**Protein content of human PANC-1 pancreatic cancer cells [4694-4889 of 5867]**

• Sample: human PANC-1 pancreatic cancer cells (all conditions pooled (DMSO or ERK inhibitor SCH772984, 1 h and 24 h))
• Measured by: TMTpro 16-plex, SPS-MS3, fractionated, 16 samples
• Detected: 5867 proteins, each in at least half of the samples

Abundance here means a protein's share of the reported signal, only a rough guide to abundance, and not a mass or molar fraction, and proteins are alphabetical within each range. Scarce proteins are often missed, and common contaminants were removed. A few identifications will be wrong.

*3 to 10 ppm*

• ABCC5
• ABHD5
• ABHD6
• ADGRL2
• AFG2B
• AGAP1
• ALKBH3
• ANAPC10
• ANAPC4
• ANKRD27
• ARL6IP6
• ATF1
• ATF2
• ATG4A
• B3GALT6
• BAD
• BRD9
• CBR4
• CBX4
• CCDC102A
• CDK17
• CENPH
• CEPT1
• CHRAC1
• CIB1
• CLK1
• CMC1
• COL11A1
• COL2A1
• COQ6
• COX14
• COX19
• CPTP
• CSRP2
• CTU1
• CYP1B1
• CYTH2
• D2HGDH
• DERL2
• DGCR8
• DHRS1
• DHX34
• DHX40
• DPAGT1
• DPH6
• DTWD1
• E2F4
• EHMT1
• EIF1B
• FAAP100
• FAM168A
• FAM32A
• FAM8A1
• FASTKD1
• FDX2
• FGFR1OP2
• FKBP14
• FLCN
• FMC1
• FOCAD
• FPGT
• FZD7
• GABARAPL2
• GALNT10
• GDE1
• GEMIN7
• GIGYF1
• GMNN
• GNAQ
• GOLGA7
• GPAT4
• GTF2A2
• HAUS4
• HAX1
• HEMK2
• HIRIP3
• HOXC13
• HSD17B7
• HSPBAP1
• IGF2
• INIP
• INPP4A
• INTS10
• ITFG1
• ITM2C
• KCT2
• KDELR1/KDELR2
• KHDC4
• KLHDC4
• KMT2B
• KYAT1
• LAMTOR5
• LATS1
• LETMD1
• LONP2
• LRCH4
• LSM3
• LYSMD2
• MALSU1
• MAU2
• MAX
• MCEE
• MFSD10
• MOCS2
• MON1B
• MRM2
• MTA3
• NAA16
• NAF1
• NCKIPSD
• NHEJ1
• NPRL3
• NSD1
• OGFOD3
• OPHN1
• P3H4
• PALM
• PDXP
• PEF1
• PHF23
• PIBF1
• PIK3R3
• PLCG2
• PLPP2
• PMM1
• PPP3CB
• PRAF2
• PRELID3B
• PRKAG2
• PRUNE1
• RAB11FIP2
• RALGAPB
• RASSF7
• RBX1
• RCE1
• RELL1
• RETREG3
• RFK
• RGPD3
• RHOC
• RILP
• ROBO1
• RPP14
• RPP25L
• S100PBP
• SACS
• SDR39U1
• SELENOT
• SEPHS2
• SHB
• SLBP
• SLC12A4
• SLC12A9
• SLC15A4
• SLC1A4
• SLC7A6OS
• SMAD2
• SMARCA2
• SNCB
• SNX19
• SYF2
• TADA1
• TAF5
• TAF6L
• TAF8
• TCP11L1
• TDP1
• TDRD7
• TEAD3
• TENT4B
• THY1
• TIMP1
• TMEM192
• TMEM201
• TMEM41B
• TNIK
• TOP3A
• TPRG1L
• TRPT1
• TRUB2
• TSEN15
• TSR3
• UBTD2
• USP13
• VMP1
• VPS13D
• WDFY3
• WDR35
• WDR37
• WDR89
• YAE1
• YJU2
• ZNF195
• ZNF592
• ZNHIT1
• ZYG11B